**Proteins co-purifying with FLAG-tagged RFX7 from human HEK293tsa cells**

RFX7 is a transcription factor that is switched on downstream of the tumour suppressor p53 and drives genes such as PDCD4. To find its binding partners, FLAG-tagged RFX7 was transiently expressed in HEK293tsa cells, a HEK293 derivative, and pulled down with anti-FLAG beads. These pull-downs were compared with pull-downs from cells transfected with the empty FLAG vector. DYRK1A and its close paralog DYRK1B are protein kinases that use the adaptor DCAF7 to reach their substrates.

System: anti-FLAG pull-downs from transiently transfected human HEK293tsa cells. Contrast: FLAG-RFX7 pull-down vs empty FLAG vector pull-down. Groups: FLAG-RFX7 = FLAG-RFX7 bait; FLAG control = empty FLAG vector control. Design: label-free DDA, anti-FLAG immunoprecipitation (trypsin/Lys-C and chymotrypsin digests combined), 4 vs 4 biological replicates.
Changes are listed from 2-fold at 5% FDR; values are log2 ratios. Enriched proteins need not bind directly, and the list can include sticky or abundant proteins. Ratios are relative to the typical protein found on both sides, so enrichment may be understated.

Of 529 proteins compared, 15 were enriched.

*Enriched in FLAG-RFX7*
Symbol	Protein id	Protein	Log2 fold change	Consistent replicates
HSPA9	P38646	Stress-70 protein, mitochondrial	+2.8	4/4
HSPA5	P11021	Endoplasmic reticulum chaperone BiP	+2.1	4/4
YWHAQ	P27348	14-3-3 protein theta	+1.9	4/4
HSPA8	P11142	Heat shock cognate 71 kDa protein	+1.9	4/4
RPL34	P49207	Large ribosomal subunit protein eL34	+1.5	4/4
HSPA1A/HSPA1B	P0DMV8	Heat shock 70 kDa protein 1A	+1.5	4/4
CKAP4	Q07065	Cytoskeleton-associated protein 4	+1.4	4/4
COPA	P53621	Coatomer subunit alpha	+1.2	4/4
CANX	P27824	Calnexin	+1.1	4/4
RPN2	P04844	Dolichyl-diphosphooligosaccharide--protein glycosyltransferase subunit 2	+1.0	4/4
LMNB1	P20700	Lamin-B1	+1.0	4/4

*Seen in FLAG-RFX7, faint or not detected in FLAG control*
Gene name	Protein id	Name	Replicates detected
RFXAP	O00287	Regulatory factor X-associated protein	4/4
RFXANK	O14593	DNA-binding protein RFXANK	4/4
DYRK1A	Q13627	Dual specificity tyrosine-phosphorylation-regulated kinase 1A	4/4
DCAF7	P61962	DDB1- and CUL4-associated factor 7	4/4

RFXAP and RFXANK, core components of the RFX7 transcription complex (RFXANK binds a short motif in RFX7), were detected only with the bait. DYRK1A and its substrate adaptor DCAF7 were also detected only with the bait, which fits a kinase–adaptor pair associating with RFX7. The Hsp70-family chaperones (HSPA9, HSPA8, HSPA1A/B, BiP) and ER folding proteins such as calnexin are commonly co-purified with an overexpressed bait and may reflect folding of the tagged protein rather than specific partners.